## J9P7Y9 – Uncharacterized protein in Canis lupus

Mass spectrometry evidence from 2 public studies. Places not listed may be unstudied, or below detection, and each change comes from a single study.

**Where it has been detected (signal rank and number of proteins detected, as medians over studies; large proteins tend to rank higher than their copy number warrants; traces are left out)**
- SI-6 cells (Canis lupus familiaris with Influenza A virus) [no. 200 of 1300 (1 study)]
- MDCK cells (Canis lupus familiaris with Influenza A virus) [no. 250 of 1300 (1 study)]

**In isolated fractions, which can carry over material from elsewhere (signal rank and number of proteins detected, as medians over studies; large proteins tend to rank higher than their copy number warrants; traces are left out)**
- distal colon, mucus [no. 470 of 3600 (1 study)]
- jejunum, mucus [no. 560 of 3500 (1 study)]
- ileum, mucus [no. 560 of 3100 (1 study)]
- proximal colon, mucus [no. 630 of 3200 (1 study)]
- duodenum, mucus [no. 660 of 3300 (1 study)]